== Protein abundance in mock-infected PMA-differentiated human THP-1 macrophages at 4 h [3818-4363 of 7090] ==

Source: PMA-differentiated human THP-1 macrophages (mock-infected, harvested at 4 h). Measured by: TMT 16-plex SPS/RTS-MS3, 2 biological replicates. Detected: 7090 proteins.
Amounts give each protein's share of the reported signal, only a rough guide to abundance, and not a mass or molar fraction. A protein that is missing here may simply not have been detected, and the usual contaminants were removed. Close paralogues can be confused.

symbol,amount (ppm)
PPM1F,65
HVCN1,65
FAM114A1,65
GID8,65
UFM1,65
ATP9B,65
ITGB3,65
TPRKB,65
WDR13,65
FDXR,65
LRP12,65
NDUFS5,65
MAN2C1,65
PYCARD,65
FLOT1,65
GTF2H1,65
RBSN,65
SDC2,65
MRPL32,65
Mgu,65
AREL1,65
PDLIM5,65
TRIM2,65
UBXN4,65
TBCK,65
PLA2G15,65
GPALPP1,65
NOL9,64
METTL3,64
ACADSB,64
SLC25A22,64
TMED4,64
DMAP1,64
CALCOCO2,64
NCKIPSD,64
EGLN1,64
TMEM209,64
MPHOSPH6,64
NMRAL1,64
CROCC,64
PDE4DIP,64
MRPS6,64
MMP19,64
IFI30,64
ALS2,64
BABAM1,64
ABCB4,64
POLR1G,64
PPOX,64
VSIR,64
DTNA,64
TBCC,64
FYTTD1,64
APOBEC3G,64
SAMD4B,64
DDRGK1,64
CNOT7,64
CEP152,64
P3H2,64
RAB3A,64
SEC62,63
GPX4,63
PPM1H,63
CYB5A,63
EXOSC5,63
SPCS2,63
IPO11,63
FOS,63
METTL14,63
RFTN1,63
NDUFB3,63
ARSA,63
RBM3,63
MAFF,63
AP5Z1,63
KIN,63
TOR4A,63
MICALL2,63
MAD1L1,63
UBE2J1,63
SENP1,63
UACA,63
L3HYPDH,63
SHMT1,63
METTL1,63
UBE2Z,63
RIMOC1,63
MLYCD,63
RALGAPA1,63
MRRF,63
KLHL11,63
ASCC2,63
PSMB4,63
EHMT1,63
MTMR2,63
PFDN4,62
ARMH3,62
DNAJB6,62
EXOSC2,62
RAP1B,62
RAB1B,62
PEX3,62
SREBF2,62
MAPK9,62
PBX2,62
TIMP1,62
FGGY,62
C17orf75,62
INPP4A,62
FYB1,62
HLA-E,62
FAR2,62
CSF1R,62
DAAM1,62
NEFM,62
MGLL,62
UQCRQ,62
KCNN4,62
MRPL2,62
PSPH,62
CPOX,62
NKTR,62
CENPH,62
LBR,62
KDM4C,62
FHL2,62
RIT1,62
CAPN7,62
CDYL,62
DNAJA3,62
SNX17,62
EHMT2,62
SNX18,62
APOOL,62
CCDC43,62
TNFAIP3,62
MBD2,62
MTF1,61
HDAC9,61
NIN,61
ZNG1F,61
POLR3D,61
TIMM50,61
NT5C3A,61
TRIR,61
GNAI3,61
POLG,61
SECISBP2L,61
PTRH2,61
GTF3C2,61
ATE1,61
NDUFS6,61
ATF7IP,61
TP53RK,61
GPATCH1,61
PI4K2B,61
FCGRT,61
RPP40,61
MRPS30,61
RALGAPB,61
DSCC1,61
NCOA4,61
PDPK1,61
PSTPIP2,61
TDO2,61
TMEM87A,61
TSPO,60
RABGEF1,60
ABCC3,60
WDHD1,60
ACVR2A,60
RRP7A,60
TMUB2,60
KBTBD8,60
SELENOH,60
DYRK1A,60
TSR3,60
LRWD1,60
RUSF1,60
ITPR2,60
SATB2,60
PIK3AP1,60
SSR4,60
TRIM56,60
USP32,60
GTF2E2,60
MYSM1,60
CUTA,60
CLEC16A,60
LUC7L,60
PCYOX1L,60
UBASH3B,60
FBXO38,60
UHRF1,60
KDM3A,60
GSTM2,60
MAML2,60
MAPKAP1,59
PYCR3,59
TOR1B,59
DBR1,59
SSH1,59
ADD3,59
PIAS1,59
POLR2E,59
PPP1CB,59
NAGK,59
ACTR5,59
DHRS7B,59
BCS1L,59
RPUSD2,59
NME3,59
MTPN,59
CIB1,59
LIN7A,59
GID4,59
CABIN1,59
TBC1D24,59
NDUFB6,59
ITGA3,59
KDM4B,59
PRDM2,59
NEPRO,59
MFN1,59
NFATC3,59
IRAK3,59
VPS52,59
LAMTOR3,59
OSTC,59
PMS1,58
ZNF451,58
GTSF1,58
BRWD1,58
DGKD,58
POLR3C,58
SDE2,58
MTF2,58
SULT1A2,58
TBC1D22A,58
VPS25,58
NDUFB9,58
RDH14,58
CFAP298,58
CBX8,58
NAA30,58
NDUFA6,58
RPP30,58
MYLK,58
BNIP1,58
ALG8,58
CD81,58
CMPK2,58
NDUFAF7,58
TBL1X,58
GCDH,58
RTF2,58
AGO1,58
EIF2AK3,58
CNOT6L,58
CYBC1,57
PIN1,57
VPS28,57
PANX1,57
USP33,57
HDAC6,57
CTH,57
FARP2,57
TSEN34,57
NUBP1,57
APC,57
EXOSC6,57
VPS50,57
RPIA,57
STAU2,57
NUP35,57
ING3,57
VAMP7,57
GNA15,57
SEPHS2,57
CDC34,57
ZNF330,57
KATNA1,57
MGAT2,57
CARS2,57
ABI2,57
CCL5,57
BAP1,57
DCTPP1,57
INPP5B,57
TTI1,57
BTG3,57
CNST,57
C1D,57
CRELD2,57
RAB11FIP5,57
SNRK,56
CIZ1,56
TSC1,56
TANK,56
IRF9,56
GAR1,56
RRAS,56
DPY19L1,56
FLAD1,56
STXBP1,56
ATP2C1,56
FAM118B,56
ALG1,56
SHFL,56
NCKAP1,56
CDC26,56
LACC1,56
UBXN6,56
PIP4P1,56
SIN3B,56
RRAD,56
STT3B,56
XPR1,56
IAH1,56
SNX11,56
TMSB10,56
LSM6,56
YES1,56
TAOK2,56
DCTN5,56
THBS1,56
RCSD1,56
SECISBP2,55
PCCB,55
CNBP,55
THAP12,55
LAMTOR2,55
RGS14,55
FANCI,55
SCFD2,55
CLCN7,55
ENO2,55
PHF21A,55
POLD2,55
SELENOF,55
GHITM,55
TIMM10,55
VPS26C,55
CRYL1,55
OCIAD1,55
TRAF6,55
INIP,55
ANKRD13D,55
ATP11B,55
PCGF5,55
COMMD8,55
ZNF280C,55
RNPS1,55
RAB6B,55
PASK,55
NHLRC3,55
EEF1E1,55
SKAP2,55
WDR7,55
TRNAU1AP,55
NFYC,55
MAP7,55
UTP23,55
TRIM36,55
PRMT6,55
MTMR3,55
OSBPL3,55
TGFBI,55
FCAR,55
SIK3,55
KIF15,55
STIM2,54
CYTH1,54
BRD3,54
TRANK1,54
NEK4,54
CHPF2,54
SCAMP1,54
ARL14EP,54
PICK1,54
PTPRG,54
NUP58,54
CTDSPL2,54
DNPH1,54
CNTRL,54
ALYREF,54
NOL12,54
NDE1,54
TIMM9,54
TAF5,54
FHL1,54
TRIP10,54
DCAF13,54
CYB5R2,54
MT-CO2,54
COA6,54
PPP3CB,54
RNF149,54
CRIPT,54
TRAF3IP3,54
PIP4K2C,54
DHCR24,54
RRAGB,54
PIGN,54
ORC3,54
ATP5IF1,53
GBA2,53
GOLPH3L,53
NAXD,53
HLCS,53
BCL10,53
HYI,53
GET4,53
STING1,53
IFT25,53
ANKIB1,53
HABP2,53
DDX55,53
C4A,53
PRPF18,53
HMGN3,53
TMA16,53
TRUB2,53
GALM,53
TRIP6,53
MAP3K3,53
TP53BP2,53
CCNK,53
CIAO2B,53
TENT4A,53
CCM2,53
RREB1,52
RBM6,52
UTP25,52
TAF6L,52
GSPT2,52
POLR2C,52
BCKDHA,52
NOS1AP,52
SPOP,52
PPP2R1B,52
MRPL40,52
SCYL3,52
LCLAT1,52
FNBP1L,52
OAS1,52
PDLIM2,52
F13A1,52
POFUT2,52
SOAT1,52
GGT2P,52
NUMBL,52
ANAPC4,52
EXOSC1,52
WDSUB1,52
PHACTR2,52
ORC2,52
HSDL1,52
HEATR5A,52
FBXO7,52
GNA12,52
CSNK1G3,52
FASTKD1,52
RBMX2,52
SMAD4,52
GLUD2,52
NHERF1,52
DNAJB5,52
KBTBD11,52
ALDH5A1,51
CYP1B1,51
FMNL3,51
UPRT,51
TECPR2,51
KHNYN,51
ABL1,51
EIF4H,51
DUSP6,51
TMEM63A,51
ABI1,51
YIPF3,51
TPCN1,51
CUEDC2,51
GGCX,51
DHODH,51
DRAP1,51
TXLNG,51
PRDM1,51
SNX30,51
DMAC2L,51
NUP43,51
TELO2,51
BRD9,51
GLCE,51
IMP4,51
EIF4E2,51
AGPAT3,51
MED17,51
NGDN,51
PDCD10,51
ANGEL2,51
ABITRAM,51
TMTC3,51
SH2B2,51
MED23,51
MYO10,51
SSR1,51
BRPF1,51
STEAP1,51
PFKM,51
PPP2R5A,51
LPCAT3,51
UGGT2,51
EGFL7,50
B3GAT3,50
TRAPPC6B,50
BLOC1S6,50
BACC1,50
MTCH1,50
NKIRAS2,50
HGH1,50
TEX10,50
SIRPA,50
AKAP11,50
GHDC,50
ZMAT2,50
SRBD1,50
EPDR1,50
ERCC2,50
AGPAT5,50
SRPK2,50
WDR74,50
NOM1,50
SPRY4,50
CARD8,50
VWA5A,50
SULT1A3,50
CRYBG1,50
CETN2,50
ATOX1,50
KEAP1,50
MMS22L,50
MRPS22,50
DPH2,50
OXSM,50
H1-4,50